## 3-oxoacyl-[acyl-carrier-protein] reductase (fabG) in Staphylococcus aureus

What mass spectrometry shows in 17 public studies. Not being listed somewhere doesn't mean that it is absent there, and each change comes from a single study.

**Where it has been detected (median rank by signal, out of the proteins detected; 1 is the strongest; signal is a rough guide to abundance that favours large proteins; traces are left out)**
- cultured cells  no. 200 of 1200 (13 studies, middle half 180 to 250)

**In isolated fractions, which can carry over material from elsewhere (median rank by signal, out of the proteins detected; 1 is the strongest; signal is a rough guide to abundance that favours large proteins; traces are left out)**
- cultured cells, cell surface  no. 80 of 560 (1 study)
- cultured cells, cytoplasm  no. 150 of 730 (1 study)
- cultured cells, insoluble fraction  no. 150 of 600 (1 study)
- cultured cells, culture medium  no. 270 of 1400 (1 study)

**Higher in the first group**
- SS1045B (0.5 uM, 18 h) vs DMSO vehicle [culture supernatant (secretome) of methicillin-resistant Staphylococcus aureus MRSA-1369 grown in chemically defined medium]: 1.8× (n=3)

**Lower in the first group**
- cefazolin (16 µg/mL) vs untreated [Staphylococcus aureus USA300 JE2 cultures in BHI broth]: 1.9× (n=3)
- growth in milk vs growth on BHI [Staphylococcus aureus JE2 (MRSA) cultures grown on agar]: 1.6× (n=5)
- growth in milk vs growth on bovine serum [Staphylococcus aureus JE2 (MRSA) cultures grown on agar]: 1.6× (n=5)